**Small ribosomal subunit protein uS12 (rpsL), Francisella tularensis [A0Q4H9]**

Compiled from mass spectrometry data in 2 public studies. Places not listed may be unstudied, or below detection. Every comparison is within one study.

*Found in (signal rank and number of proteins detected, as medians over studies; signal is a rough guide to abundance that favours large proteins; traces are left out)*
• cultured cells [no. 120 of 1300 (1 study)]

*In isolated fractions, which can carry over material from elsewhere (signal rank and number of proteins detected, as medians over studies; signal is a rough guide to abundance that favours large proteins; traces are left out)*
• cultured cells, membranes [no. 93 of 1100 (1 study)]

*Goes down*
• lpxD1 null mutant vs wild type, both at 21 °C [membrane-enriched fraction of Francisella tularensis subsp. novicida U112 cultures]: 2.3x (n=3)
• lpxD1 null mutant vs wild type, both at 25 °C [membrane-enriched fraction of Francisella tularensis subsp. novicida U112 cultures]: 1.9x (n=3)